**PP_5587 (DUF560 domain-containing protein) in Pseudomonas putida**

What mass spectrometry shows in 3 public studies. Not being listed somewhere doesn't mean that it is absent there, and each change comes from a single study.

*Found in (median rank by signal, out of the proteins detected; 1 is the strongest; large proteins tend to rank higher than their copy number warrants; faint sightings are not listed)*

* cultured cells | #1300 of 2600 (3 studies, 1100 to 1700)

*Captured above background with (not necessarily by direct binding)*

* PQQ2 probe vs native PQQ, in Pseudomonas putida KT2440 cells labeled in situ and enriched on streptavidin: 2.6× (n=4)
* PQQ4 probe vs native PQQ, in Pseudomonas putida KT2440 cells labeled in situ and enriched on streptavidin: 2× (n=4)
* PQQ6 probe vs native PQQ, in Pseudomonas putida KT2440 cells labeled in situ and enriched on streptavidin: 3× (n=4)